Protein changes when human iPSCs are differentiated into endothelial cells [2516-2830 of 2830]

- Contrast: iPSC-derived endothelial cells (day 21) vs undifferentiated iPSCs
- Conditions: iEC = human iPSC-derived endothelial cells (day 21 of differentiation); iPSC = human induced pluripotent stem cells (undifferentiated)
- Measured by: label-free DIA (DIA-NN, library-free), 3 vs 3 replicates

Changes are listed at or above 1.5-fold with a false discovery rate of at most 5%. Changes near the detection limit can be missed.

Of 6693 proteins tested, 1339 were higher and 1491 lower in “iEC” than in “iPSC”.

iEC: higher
gene,fold,same direction in
BLM,2.1x,3/3
PPIB,2.1x,3/3
COG5,2.1x,3/3
HSD17B11,2.1x,3/3
PXK,2.1x,3/3
FARP1,2.1x,3/3
DNM2,2.1x,3/3
ACTR1B/ACTR1A,2.1x,3/3
VPS35,2.1x,3/3
MAP1S,2x,3/3
COL6A1,2x,3/3
ACOX1,2x,3/3
MPST,2x,3/3
FAM98A,2x,3/3
RIC8A,2x,3/3
YWHAB,2x,3/3
TMED4,2x,3/3
YWHAZ,2x,3/3
SUCLG1,2x,3/3
ESYT2,2x,3/3
SEPTIN9,2x,3/3
PRKACB,2x,3/3
GNAI2,2x,3/3
GORASP2,2x,3/3
RAB23,2x,3/3
RAC1,2x,3/3
WASF2,2x,3/3
PDCD4,2x,3/3
LACTB,2x,3/3
OGFR,2x,3/3
UBA3,2x,3/3
VPS18,2x,3/3
STAT3,2x,3/3
CDC42,2x,3/3
SRGAP2/SRGAP1,2x,3/3
IGF2BP2,2x,3/3
STX16,2x,3/3
APMAP,2x,3/3
YBX3,2x,3/3
MAPK9,1.9x,3/3
SNX8,1.9x,3/3
MPP1,1.9x,3/3
OCRL,1.9x,3/3
WASHC4,1.9x,3/3
DDRGK1,1.9x,3/3
RETREG3,1.9x,3/3
TOR1AIP1,1.9x,3/3
NEMF,1.9x,3/3
SCCPDH,1.9x,3/3
HMOX2,1.9x,3/3
LETM1,1.9x,3/3
PAPSS1,1.9x,3/3
GSS,1.9x,3/3
ACO2,1.9x,3/3
TMEM222,1.9x,3/3
VPS45,1.9x,3/3
CPOX,1.9x,3/3
RAC2/RAC3/RAC1,1.9x,3/3
NADK2,1.9x,3/3
AKAP12,1.9x,3/3
POMGNT1,1.9x,3/3
LAMP2,1.9x,3/3
ATP2C1,1.9x,3/3
ADPRS,1.9x,3/3
WASHC5,1.9x,3/3
AP2S1,1.8x,3/3
VCP,1.8x,3/3
OGDH,1.8x,3/3
RAB1A/RAB1B,1.8x,3/3
ABHD16A,1.8x,3/3
WDR26,1.8x,3/3
LMAN2,1.8x,3/3
PPA2,1.8x,3/3
TAP1,1.8x,3/3
RAB4A,1.8x,3/3
STX5,1.8x,3/3
SAR1A,1.8x,3/3
POGLUT1,1.8x,3/3
UBE3C,1.8x,3/3
CYRIB,1.8x,3/3
SRPRB,1.8x,3/3
EXOC1,1.8x,3/3
SEPHS2,1.8x,3/3
KPNA1,1.8x,3/3
VPS29,1.8x,3/3
COG1,1.8x,3/3
TMED2,1.8x,3/3
GRHPR,1.8x,3/3
STAM,1.8x,3/3
CUL2,1.8x,3/3
SCP2,1.8x,3/3
TMEM214,1.8x,3/3
ARL1,1.8x,3/3
MBOAT7,1.8x,3/3
PSMD4,1.7x,3/3
ATAD1,1.7x,3/3
USP15,1.7x,3/3
AP2A2,1.7x,3/3
ARF1,1.7x,3/3
TRIM32,1.7x,3/3
AP2M1,1.7x,3/3
ABCD3,1.7x,3/3
CS,1.7x,3/3
PEX14,1.7x,3/3
PRDX5,1.7x,3/3
TMCO1,1.7x,3/3
ACAT1,1.7x,3/3
TMED7,1.7x,3/3
TM9SF3,1.7x,3/3
RHOC/RHOA,1.6x,3/3
DECR2,1.6x,3/3

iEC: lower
gene,fold,same direction in
SF3B1,2.3x,3/3
DAZAP1,2.3x,3/3
CLN6,2.3x,3/3
H2BC12/H2BC12L/H2BC4,2.3x,3/3
NUP155,2.3x,3/3
SMARCAD1,2.3x,3/3
MCM3AP,2.3x,3/3
CEP192,2.3x,3/3
THYN1,2.2x,3/3
NLE1,2.2x,3/3
WDR59,2.2x,3/3
TTLL12,2.2x,3/3
PRP4K,2.2x,3/3
LLPH,2.2x,3/3
NIPSNAP1,2.2x,3/3
EXOSC6,2.2x,3/3
HNRNPD,2.2x,3/3
RPP40,2.2x,3/3
EIF1AY/EIF1AX,2.2x,3/3
WDR82,2.2x,3/3
CPSF7,2.2x,3/3
CEP104,2.2x,3/3
XRCC1,2.2x,3/3
ATP2B1,2.2x,3/3
DHX36,2.2x,3/3
CCAR2,2.2x,3/3
GCDH,2.2x,3/3
FASTKD2,2.2x,3/3
MRPL53,2.2x,3/3
PRPF19,2.2x,3/3
RBM8A,2.2x,3/3
SCAF4,2.2x,3/3
GATB,2.2x,3/3
NXF1,2.2x,3/3
BOP1,2.2x,3/3
TRAP1,2.2x,3/3
POLR1C,2.2x,3/3
PAF1,2.2x,3/3
BUD31,2.2x,3/3
PHF5A,2.2x,3/3
HSD17B4,2.2x,3/3
DSG2,2.2x,3/3
ATR,2.2x,3/3
NUP133,2.2x,3/3
MTERF3,2.2x,3/3
USP32,2.2x,3/3
H1-2,2.2x,3/3
SAAL1,2.2x,3/3
SARNP,2.2x,3/3
DIMT1,2.2x,3/3
RCE1,2.2x,3/3
HDHD5,2.2x,3/3
ICMT,2.2x,3/3
NUP160,2.2x,3/3
CCAR1,2.2x,3/3
SRSF1,2.2x,3/3
ANAPC4,2.2x,3/3
RBM10,2.2x,3/3
FRG1,2.2x,3/3
HNRNPK,2.2x,3/3
DHODH,2.2x,3/3
HNRNPF,2.2x,3/3
RCOR3/RCOR1,2.2x,3/3
GOLM1,2.2x,3/3
NOL9,2.2x,3/3
CNOT9,2.1x,3/3
U2AF1,2.1x,3/3
SRPK1,2.1x,3/3
POLG2,2.1x,3/3
KDM4A,2.1x,3/3
ILF3,2.1x,3/3
TECR,2.1x,3/3
XAB2,2.1x,3/3
TIA1,2.1x,3/3
CSTF1,2.1x,3/3
TMEM161A,2.1x,3/3
NPC2,2.1x,3/3
PRORP,2.1x,3/3
ZFR,2.1x,3/3
TXNL4A,2.1x,3/3
CHRAC1,2.1x,3/3
TRMT5,2.1x,3/3
MAP2K7,2.1x,3/3
SNRNP40,2.1x,3/3
TJP1,2.1x,3/3
WDR5,2.1x,3/3
LENG8,2.1x,3/3
CDC73,2.1x,3/3
API5,2.1x,3/3
NOA1,2.1x,3/3
CIAO2A,2.1x,3/3
GLE1,2.1x,3/3
SORD,2.1x,3/3
INTS3,2.1x,3/3
PRPF6,2.1x,3/3
CDK12,2.1x,3/3
CDC40,2.1x,3/3
GRWD1,2.1x,3/3
HNRNPR,2.1x,3/3
DSC2,2.1x,3/3
PCF11,2.1x,3/3
CACYBP,2.1x,3/3
SMPD4,2.1x,3/3
CSTF2/CSTF2T,2.1x,3/3
CETN2,2.1x,3/3
CLNS1A,2.1x,3/3
TBL1X/TBL1XR1,2.1x,3/3
GULP1,2.1x,3/3
MIPEP,2.1x,3/3
KPNB1,2.1x,3/3
SRP14,2.1x,3/3
ACACA,2.1x,3/3
SARS2,2.1x,3/3
NUP43,2.1x,3/3
CTNNBL1,2.1x,3/3
SEPHS1,2.1x,3/3
MRPL27,2.1x,3/3
IWS1,2.1x,3/3
TBRG4,2.1x,3/3
NARS2,2.1x,3/3
COPG2,2.1x,3/3
LARS2,2.1x,3/3
USP39,2.1x,3/3
TRA2A,2.1x,3/3
LSG1,2.1x,3/3
CUSTOS,2x,3/3
HCFC1,2x,3/3
SFXN2,2x,3/3
MYO18A,2x,3/3
SNRPB2,2x,3/3
NUP58,2x,3/3
KIDINS220,2x,3/3
SENP3,2x,3/3
FASTKD5,2x,3/3
SF3B2,2x,3/3
KDM3B,2x,3/3
RAD50,2x,3/3
POMK,2x,3/3
MANBA,2x,3/3
ELAC2,2x,3/3
PPWD1,2x,3/3
RPA2,2x,3/3
MAGOH/MAGOHB,2x,3/3
EARS2,2x,3/3
PRPF38B,2x,3/3
NUP37,2x,3/3
SF3B3,2x,3/3
SMNDC1,2x,3/3
SNX5,2x,3/3
ROBO1,2x,3/3
TRIM27,2x,3/3
EFTUD2,2x,3/3
FKBP8,2x,3/3
CSNK2B,2x,3/3
CDK13/CDK12,2x,3/3
TMX1,2x,3/3
TBC1D15,2x,3/3
NUP107,2x,3/3
SF3A1,1.9x,3/3
CNOT7,1.9x,3/3
PNKP,1.9x,3/3
RPA1,1.9x,3/3
MED14,1.9x,3/3
GATAD2A,1.9x,3/3
SF3A3,1.9x,3/3
ANAPC5,1.9x,3/3
DDX59,1.9x,3/3
NUP88,1.9x,3/3
RNMT,1.9x,3/3
TCERG1,1.9x,3/3
PCM1,1.9x,3/3
DAG1,1.9x,3/3
TARDBP,1.9x,3/3
SNRPA1,1.9x,3/3
GPD2,1.9x,3/3
DNAJB6,1.9x,3/3
RBM26,1.9x,3/3
CERT1,1.9x,3/3
HIP1,1.9x,3/3
HTATSF1,1.9x,3/3
XPO1,1.9x,3/3
ABCB7,1.9x,3/3
ACADM,1.9x,3/3
ABCF1,1.8x,3/3
MAP3K4,1.8x,3/3
RAN,1.8x,3/3
RUVBL2,1.8x,3/3
KIAA0319L,1.8x,3/3
UNC119B,1.8x,3/3
XRCC6,1.8x,3/3
TOMM40,1.8x,3/3
MRGBP,1.8x,3/3
LRPPRC,1.8x,3/3
TFCP2,1.8x,3/3
TIMM17B,1.8x,3/3
HSPD1,1.8x,3/3
XRCC5,1.7x,3/3
LSM2,1.7x,3/3
CUL4A,1.7x,3/3
RPL26/RPL26L1,1.7x,3/3
RUVBL1,1.7x,3/3
HSPA4,1.7x,3/3
EML4,1.7x,3/3
SLIRP,1.6x,3/3